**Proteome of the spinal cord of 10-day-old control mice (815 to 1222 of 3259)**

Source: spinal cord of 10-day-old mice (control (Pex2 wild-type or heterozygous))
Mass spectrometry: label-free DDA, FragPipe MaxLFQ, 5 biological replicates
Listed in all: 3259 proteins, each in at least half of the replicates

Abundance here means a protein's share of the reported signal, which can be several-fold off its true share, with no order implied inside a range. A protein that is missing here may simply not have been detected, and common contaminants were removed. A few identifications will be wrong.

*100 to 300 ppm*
Abcd3, ATP-binding cassette sub-family D member 3
Abcf1, ATP-binding cassette sub-family F member 1
Abhd12, Lysophosphatidylserine lipase ABHD12
Abi1, Abl interactor 1
Abi2, Abl interactor 2
Abr, Active breakpoint cluster region-related protein
Acaa1a, 3-ketoacyl-CoA thiolase A, peroxisomal
Acaa2, 3-ketoacyl-CoA thiolase, mitochondrial
Acad9, Complex I assembly factor ACAD9, mitochondrial
Acadm, Medium-chain specific acyl-CoA dehydrogenase, mitochondrial
Acadvl, Very long-chain specific acyl-CoA dehydrogenase, mitochondrial
Acot1, Acyl-coenzyme A thioesterase 1
Acox1, Peroxisomal acyl-coenzyme A oxidase 1
Acsf2, Medium-chain acyl-CoA ligase ACSF2, mitochondrial
Acsl6, Long-chain-fatty-acid--CoA ligase 6
Acyp2, Acylphosphatase-2
Adam23, Disintegrin and metalloproteinase domain-containing protein 23
Add2, Beta-adducin
Add3, Gamma-adducin
Agpat3, 1-acyl-sn-glycerol-3-phosphate acyltransferase gamma
Aifm1, Apoptosis-inducing factor 1, mitochondrial
Aimp1, Aminoacyl tRNA synthase complex-interacting multifunctional protein 1
Akap12, A-kinase anchor protein 12
Akap5, A-kinase anchor protein 5
Aldh1l2, Mitochondrial 10-formyltetrahydrofolate dehydrogenase
Aldh6a1, Methylmalonate-semialdehyde/malonate-semialdehyde dehydrogenase [acylating], mitochondrial
Aldh9a1, 4-trimethylaminobutyraldehyde dehydrogenase
Alg2, Alpha-1,3/1,6-mannosyltransferase ALG2
Ank3, Ankyrin-3
Ap1g1, AP-1 complex subunit gamma-1
Ap3b2, AP-3 complex subunit beta-2
Ap3d1, AP-3 complex subunit delta-1
Arl3, ADP-ribosylation factor-like protein 3
Arpc1a, Actin-related protein 2/3 complex subunit 1A
Arpc5, Actin-related protein 2/3 complex subunit 5
Arpc5l, Actin-related protein 2/3 complex subunit 5-like protein
Arpp19, cAMP-regulated phosphoprotein 19
Atcay, Caytaxin
Atic, Bifunctional purine biosynthesis protein ATIC
Atp1b3, Sodium/potassium-transporting ATPase subunit beta-3
Atp5if1, ATPase inhibitor, mitochondrial
Atp6ap1, V-type proton ATPase subunit S1
Atp6v1g1, V-type proton ATPase subunit G 1
Atxn2, Ataxin-2
Auh, Methylglutaconyl-CoA hydratase, mitochondrial
Bcat1, Branched-chain-amino-acid aminotransferase, cytosolic
Bpgm, Bisphosphoglycerate mutase
Bpnt1, 3'(2'),5'-bisphosphate nucleotidase 1
Btf3l4, Transcription factor BTF3 homolog 4
Bzw1, eIF5-mimic protein 2
Cacybp, Calcyclin-binding protein
Cadm2, Cell adhesion molecule 2
Calu, Calumenin
Capn2, Calpain-2 catalytic subunit
Carhsp1, Calcium-regulated heat stable protein 1
Caskin1, Caskin-1
Cbx3, Chromobox protein homolog 3
Ccdc85a, Coiled-coil domain-containing protein 85A
Cd9, CD9 antigen
Cdk5, Cyclin-dependent kinase 5
Cdv3, Protein CDV3
Ces1c, Carboxylesterase 1C
Chchd3, MICOS complex subunit Mic19
Chl1, Neural cell adhesion molecule L1-like protein
Chmp4b, Charged multivesicular body protein 4b
Ciapin1, Anamorsin
Cirbp, Cold-inducible RNA-binding protein
Ckap4, Cytoskeleton-associated protein 4
Ckap5, Cytoskeleton-associated protein 5
Ckm, Creatine kinase M-type
Clasp2, CLIP-associating protein 2
Clip2, CAP-Gly domain-containing linker protein 2
Clta, Clathrin light chain A
Cltb, Clathrin light chain B
Cnn3, Calponin-3
Cntnap1, Contactin-associated protein 1
Copa, Coatomer subunit alpha
Copb1, Coatomer subunit beta
Copb2, Coatomer subunit beta'
Copg1, Coatomer subunit gamma-1
Cops2, COP9 signalosome complex subunit 2
Cops5, COP9 signalosome complex subunit 5
Coro1a, Coronin-1A
Cox7a2, Cytochrome c oxidase subunit 7A2, mitochondrial
Cpne1, Copine-1
Cpne6, Copine-6
Crip2, Cysteine-rich protein 2
Crk, Adapter molecule crk
Cse1l, Exportin-2
Csnk2a1, Casein kinase II subunit alpha
Cstb, Cystatin-B
Ctbp1, C-terminal-binding protein 1
Ctnna2, Catenin alpha-2
Ctnnb1, Catenin beta-1
Ctsb, Cathepsin B
Cttn, Src substrate cortactin
Czib, CXXC motif containing zinc binding protein
Dbnl, Drebrin-like protein
Dcakd, Dephospho-CoA kinase domain-containing protein
Dclk2, Serine/threonine-protein kinase DCLK2
Dctn2, Dynactin subunit 2
Ddt, D-dopachrome decarboxylase
Ddx1, ATP-dependent RNA helicase DDX1
Ddx17, Probable ATP-dependent RNA helicase DDX17
Ddx6, Probable ATP-dependent RNA helicase DDX6
Decr1, 2,4-dienoyl-CoA reductase [(3E)-enoyl-CoA-producing], mitochondrial
Dhcr7, 7-dehydrocholesterol reductase
Dlg2, Disks large homolog 2
Dmxl2, DmX-like protein 2
Dnaja1, DnaJ homolog subfamily A member 1
Dnajc11, DnaJ homolog subfamily C member 11
Dnajc6, Auxilin
Dnm2, Dynamin-2
Dnpep, Aspartyl aminopeptidase
Dpp3, Dipeptidyl peptidase 3
Dst, Dystonin
Dusp3, Dual specificity protein phosphatase 3
Dync1li2, Cytoplasmic dynein 1 light intermediate chain 2
Dynll1, Dynein light chain 1, cytoplasmic
Ehd1, EH domain-containing protein 1
Eif2s1, Eukaryotic translation initiation factor 2 subunit 1
Eif2s3x, Eukaryotic translation initiation factor 2 subunit 3, X-linked
Eif3a, Eukaryotic translation initiation factor 3 subunit A
Eif3b, Eukaryotic translation initiation factor 3 subunit B
Eif3e, Eukaryotic translation initiation factor 3 subunit E
Eif3m, Eukaryotic translation initiation factor 3 subunit M
Eif4b, Eukaryotic translation initiation factor 4B
Eif4g1, Eukaryotic translation initiation factor 4 gamma 1
Eif4g2, Eukaryotic translation initiation factor 4 gamma 2
Elavl2, ELAV-like protein 2
Elavl3, ELAV-like protein 3
Emc1, ER membrane protein complex subunit 1
Eml1, Echinoderm microtubule-associated protein-like 1
Eml2, Echinoderm microtubule-associated protein-like 2
Endod1, Endonuclease domain-containing 1 protein
Enpp6, Glycerophosphocholine cholinephosphodiesterase ENPP6
Ensa, Alpha-endosulfine
Epm2aip1, EPM2A-interacting protein 1
Eprs1, Bifunctional glutamate/proline--tRNA ligase
Ermn, Ermin
Erp44, Endoplasmic reticulum resident protein 44
Esd, S-formylglutathione hydrolase
Etf1, Eukaryotic peptide chain release factor subunit 1
Etfdh, Electron transfer flavoprotein-ubiquinone oxidoreductase, mitochondrial
Ewsr1, RNA-binding protein EWS
Fah, Fumarylacetoacetase
Farp1, FERM, ARHGEF and pleckstrin domain-containing protein 1
Fbl, rRNA 2'-O-methyltransferase fibrillarin
Fbxo2, F-box only protein 2
Fhl1, Four and a half LIM domains protein 1
Fkbp4, Peptidyl-prolyl cis-trans isomerase FKBP4
Fkbp8, Peptidyl-prolyl cis-trans isomerase FKBP8
Flot1, Flotillin-1
Flot2, Flotillin-2
Fn3krp, Ketosamine-3-kinase
Fubp1, Far upstream element-binding protein 1
G3bp2, Ras GTPase-activating protein-binding protein 2
Gabarapl2, Gamma-aminobutyric acid receptor-associated protein-like 2
Gad2, Glutamate decarboxylase 2
Galk1, Galactokinase
Gdap1, Ganglioside-induced differentiation-associated protein 1
Gdap1l1, Ganglioside-induced differentiation-associated protein 1-like 1
Get3, ATPase GET3
Gfus, GDP-L-fucose synthase
Ghitm, Growth hormone-inducible transmembrane protein
Gls, Glutaminase kidney isoform, mitochondrial
Gna11, Guanine nucleotide-binding protein subunit alpha-11
Gnas, Guanine nucleotide-binding protein G(s) subunit alpha isoforms short
Gpd1l, Glycerol-3-phosphate dehydrogenase 1-like protein
Gpd2, Glycerol-3-phosphate dehydrogenase, mitochondrial
Gphn, Gephyrin
Gps1, COP9 signalosome complex subunit 1
Gpx4, Phospholipid hydroperoxide glutathione peroxidase GPX4
Grb2, Growth factor receptor-bound protein 2
Gsr, Glutathione reductase, mitochondrial
Gsta4, Glutathione S-transferase A4
Gsto1, Glutathione S-transferase omega-1
Gyg1, Glycogenin-1
H2ac20, Histone H2A type 2-C
Hap1, Huntingtin-associated protein 1
Hars1, Histidine--tRNA ligase, cytoplasmic
Hdgf, Hepatoma-derived growth factor
Hdgfl3, Hepatoma-derived growth factor-related protein 3
Hebp1, Heme-binding protein 1
Hepacam, Hepatic and glial cell adhesion molecule
Hmga1, High mobility group protein HMG-I/HMG-Y
Hnrnpdl, Heterogeneous nuclear ribonucleoprotein D-like
Hnrnpf, Heterogeneous nuclear ribonucleoprotein F
Hnrnpul2, Heterogeneous nuclear ribonucleoprotein U-like protein 2
Hp1bp3, Heterochromatin protein 1-binding protein 3
Hras, GTPase HRas
Hsdl2, Hydroxysteroid dehydrogenase-like protein 2
Hyou1, Hypoxia up-regulated protein 1
Idi1, Isopentenyl-diphosphate Delta-isomerase 1
Ighg2b, Immunoglobulin heavy constant gamma 2B
Igsf8, Immunoglobulin superfamily member 8
Impa1, Inositol monophosphatase 1
Impact, Protein IMPACT
Ipo7, Importin-7
Isoc1, Isochorismatase domain-containing protein 1
Ivd, Isovaleryl-CoA dehydrogenase, mitochondrial
Kars1, Lysine--tRNA ligase
Kcnab2, Voltage-gated potassium channel subunit beta-2
Kcnj10, ATP-sensitive inward rectifier potassium channel 10
Kctd12, BTB/POZ domain-containing protein KCTD12
Kif2a, Kinesin-like protein KIF2A
Klc1, Kinesin light chain 1
Klc2, Kinesin light chain 2
Kng1, Kininogen-1
Lamp1, Lysosome-associated membrane glycoprotein 1
Lancl2, LanC-like protein 2
Lap3, Cytosol aminopeptidase
Letm1, Mitochondrial proton/calcium exchanger protein
Lgi1, Leucine-rich glioma-inactivated protein 1
Llgl1, Lethal(2) giant larvae protein homolog 1
Lmna, Prelamin-A/C
Lrp1, Prolow-density lipoprotein receptor-related protein 1
Lrpap1, Alpha-2-macroglobulin receptor-associated protein
Lrpprc, Leucine-rich PPR motif-containing protein, mitochondrial
Lrrc59, Leucine-rich repeat-containing protein 59
Lss, Lanosterol synthase
Macroh2a2, Core histone macro-H2A.2
Magoh, Protein mago nashi homolog
Map2k1, Dual specificity mitogen-activated protein kinase kinase 1
Map2k4, Dual specificity mitogen-activated protein kinase kinase 4
Map4k4, Mitogen-activated protein kinase kinase kinase kinase 4
Mapre3, Microtubule-associated protein RP/EB family member 3
Mat2a, S-adenosylmethionine synthase isoform type-2
Mcam, Cell surface glycoprotein MUC18
Mgst3, Glutathione S-transferase 3, mitochondrial
Mlec, Malectin
Mpst, 3-mercaptopyruvate sulfurtransferase
Mtap, S-methyl-5'-thioadenosine phosphorylase
Mtco1, Cytochrome c oxidase subunit 1
Mtnd1, NADH-ubiquinone oxidoreductase chain 1
Mydgf, Myeloid-derived growth factor
Myh1, Myosin-1
Myh9, Myosin-9
Myl6, Myosin light polypeptide 6
Myo18a, Unconventional myosin-XVIIIa
Nans, N-acetylneuraminate-9-phosphate synthase
Napa, Alpha-soluble NSF attachment protein
Napg, Gamma-soluble NSF attachment protein
Nars1, Asparagine--tRNA ligase, cytoplasmic
Nceh1, Neutral cholesterol ester hydrolase 1
Nckap1, Nck-associated protein 1
Nckipsd, NCK-interacting protein with SH3 domain
Ndrg3, Protein NDRG3
Ndufa11, NADH dehydrogenase [ubiquinone] 1 alpha subcomplex subunit 11
Ndufa5, NADH dehydrogenase [ubiquinone] 1 alpha subcomplex subunit 5
Ndufb3, NADH dehydrogenase [ubiquinone] 1 beta subcomplex subunit 3
Ndufb7, NADH dehydrogenase [ubiquinone] 1 beta subcomplex subunit 7
Ndufc2, NADH dehydrogenase [ubiquinone] 1 subunit C2
Ndufs5, NADH dehydrogenase [ubiquinone] iron-sulfur protein 5
Ndufv2, NADH dehydrogenase [ubiquinone] flavoprotein 2, mitochondrial
Nherf1, Na(+)/H(+) exchange regulatory cofactor NHE-RF1
Nipsnap3b, Protein NipSnap homolog 3B
Nit2, Omega-amidase NIT2
Npc2, NPC intracellular cholesterol transporter 2
Nsdhl, Sterol-4-alpha-carboxylate 3-dehydrogenase, decarboxylating
Nt5c, 5'(3')-deoxyribonucleotidase, cytosolic type
Nudt3, Diphosphoinositol polyphosphate phosphohydrolase 1
Oat, Ornithine aminotransferase, mitochondrial
Omg, Oligodendrocyte-myelin glycoprotein
Opa1, Dynamin-like GTPase OPA1, mitochondrial
Osbpl1a, Oxysterol-binding protein-related protein 1
Padi2, Protein-arginine deiminase type-2
Pafah1b2, Platelet-activating factor acetylhydrolase IB subunit alpha2
Paics, Bifunctional phosphoribosylaminoimidazole carboxylase/phosphoribosylaminoimidazole succinocarboxamide synthetase
Papss1, Bifunctional 3'-phosphoadenosine 5'-phosphosulfate synthase 1
Pc, Pyruvate carboxylase, mitochondrial
Pcmt1, Protein-L-isoaspartate(D-aspartate) O-methyltransferase
Pcp4, Calmodulin regulator protein PCP4
Pdap1, 28 kDa heat- and acid-stable phosphoprotein
Pdcd5, Programmed cell death protein 5
Pdhx, Pyruvate dehydrogenase protein X component, mitochondrial
Pdxp, Chronophin
Pgp, Glycerol-3-phosphate phosphatase
Phf24, PHD finger protein 24
Phpt1, 14 kDa phosphohistidine phosphatase
Pld3, 5'-3' exonuclease PLD3
Plec, Plectin
Pllp, Plasmolipin
Pls3, Plastin-3
Pnp, Purine nucleoside phosphorylase
Ppid, Peptidyl-prolyl cis-trans isomerase D
Ppm1a, Protein phosphatase 1A
Ppme1, Protein phosphatase methylesterase 1
Ppp1cb, Serine/threonine-protein phosphatase PP1-beta catalytic subunit
Ppp1r7, Protein phosphatase 1 regulatory subunit 7
Ppp2r2a, Serine/threonine-protein phosphatase 2A 55 kDa regulatory subunit B alpha isoform
Ppp2r5c, Serine/threonine-protein phosphatase 2A 56 kDa regulatory subunit gamma isoform
Ppp3cb, Serine/threonine-protein phosphatase 2B catalytic subunit beta isoform
Ppp3r1, Calcineurin subunit B type 1
Praf2, PRA1 family protein 2
Prepl, Prolyl endopeptidase-like
Prkar1a, cAMP-dependent protein kinase type I-alpha regulatory subunit
Prkar2a, cAMP-dependent protein kinase type II-alpha regulatory subunit
Prkcb, Protein kinase C beta type
Prkcsh, Glucosidase 2 subunit beta
Prmt1, Protein arginine N-methyltransferase 1
Prpf19, Pre-mRNA-processing factor 19
Prps1, Ribose-phosphate pyrophosphokinase 1
Prxl2a, Peroxiredoxin-like 2A
Psmc4, 26S proteasome regulatory subunit 6B
Psmd7, 26S proteasome non-ATPase regulatory subunit 7
Pspc1, Paraspeckle component 1
Ptbp2, Polypyrimidine tract-binding protein 2
Ptges3, Prostaglandin E synthase 3
Ptma, Prothymosin alpha
Ptpa, Serine/threonine-protein phosphatase 2A activator
Puf60, Poly(U)-binding-splicing factor PUF60
Pycr2, Pyrroline-5-carboxylate reductase 2
Rab24, Ras-related protein Rab-24
Rab4b, Ras-related protein Rab-4B
Rab5b, Ras-related protein Rab-5B
Rap1b, Ras-related protein Rap-1b
Rap1gds1, Rap1 GTPase-GDP dissociation stimulator 1
Rap2a, Ras-related protein Rap-2a
Rbbp7, Histone-binding protein RBBP7
Rcn2, Reticulocalbin-2
Rdx, Radixin
Rhog, Rho-related GTP-binding protein RhoG
Rhot1, Mitochondrial Rho GTPase 1
Rida, 2-iminobutanoate/2-iminopropanoate deaminase
Rpl22l1, Ribosomal protein eL22-like 1
Rpl32, Large ribosomal subunit protein eL32
Rpl36, Large ribosomal subunit protein eL36
Rps12, Small ribosomal subunit protein eS12
Rras2, Ras-related protein R-Ras2
Rtcb, RNA-splicing ligase RtcB homolog
Ruvbl1, RuvB-like 1
S100a9, Protein S100-A9
S100b, Protein S100-B
Sacm1l, Phosphatidylinositol-3-phosphatase SAC1
Samm50, Sorting and assembly machinery component 50 homolog
Scamp3, Secretory carrier-associated membrane protein 3
Sccpdh, Saccharopine dehydrogenase-like oxidoreductase
Sec23a, Protein transport protein Sec23A
Sec31a, Protein transport protein Sec31A
Septin9, Septin-9
Serpinb1b, Leukocyte elastase inhibitor B
Sfxn1, Sideroflexin-1
Sh3glb2, Endophilin-B2
Slc12a2, Solute carrier family 12 member 2
Slc16a1, Monocarboxylate transporter 1
Slc1a4, Neutral amino acid transporter A
Slc22a17, Solute carrier family 22 member 17
Slc25a18, Mitochondrial glutamate carrier 2
Slc6a5, Sodium- and chloride-dependent glycine transporter 2
Slc7a5, Large neutral amino acids transporter small subunit 1
Slc8a1, Sodium/calcium exchanger 1
Smap1, Stromal membrane-associated protein 1
Snrpb, Small nuclear ribonucleoprotein-associated protein B
Snrpd1, Small nuclear ribonucleoprotein Sm D1
Snrpd2, Small nuclear ribonucleoprotein Sm D2
Snrpe, Small nuclear ribonucleoprotein E
Snx3, Sorting nexin-3
Sparcl1, SPARC-like protein 1
Sptb, Spectrin beta chain, erythrocytic
Srcin1, SRC kinase signaling inhibitor 1
Srpk2, SRSF protein kinase 2
Ssr4, Translocon-associated protein subunit delta
Stambp, STAM-binding protein
Stx1a, Syntaxin-1A
Stx7, Syntaxin-7
Sub1, Activated RNA polymerase II transcriptional coactivator p15
Sv2b, Synaptic vesicle glycoprotein 2B
Sv2c, Synaptic vesicle glycoprotein 2C
Syn3, Synapsin-3
Synj1, Synaptojanin-1
Tagln2, Transgelin-2
Tbcb, Tubulin-folding cofactor B
Tceal3, Transcription elongation factor A protein-like 3
Thop1, Thimet oligopeptidase
Tln1, Talin-1
Tm9sf4, Transmembrane 9 superfamily member 4
Tmed2, Transmembrane emp24 domain-containing protein 2
Tmed9, Transmembrane emp24 domain-containing protein 9
Tmem163, Transmembrane protein 163
Tmem33, Transmembrane protein 33
Tmem35a, Novel acetylcholine receptor chaperone
Tmpo, Lamina-associated polypeptide 2, isoforms beta/delta/epsilon/gamma
Tmx2, Thioredoxin-related transmembrane protein 2
Tnc, Tenascin
Tomm20, Mitochondrial import receptor subunit TOM20 homolog
Tomm40, Mitochondrial import receptor subunit TOM40 homolog
Tpp2, Tripeptidyl-peptidase 2
Tra2b, Transformer-2 protein homolog beta
Trim28, Transcription intermediary factor 1-beta
Trim3, Tripartite motif-containing protein 3
Tspan2, Tetraspanin-2
Ttyh1, Protein tweety homolog 1
Twf1, Twinfilin-1
U2af1, Splicing factor U2AF 35 kDa subunit
U2af2, Splicing factor U2AF 65 kDa subunit
Ube2k, Ubiquitin-conjugating enzyme E2 K
Ube2v1, Ubiquitin-conjugating enzyme E2 variant 1
Uchl5, Ubiquitin carboxyl-terminal hydrolase isozyme L5
Usp14, Ubiquitin carboxyl-terminal hydrolase 14
Vars1, Valine--tRNA ligase
Vcan, Versican core protein
Vcl, Vinculin
Vps26b, Vacuolar protein sorting-associated protein 26B
Vps29, Vacuolar protein sorting-associated protein 29
Wdr7, WD repeat-containing protein 7
Yars1, Tyrosine--tRNA ligase, cytoplasmic
Ykt6, Synaptobrevin homolog YKT6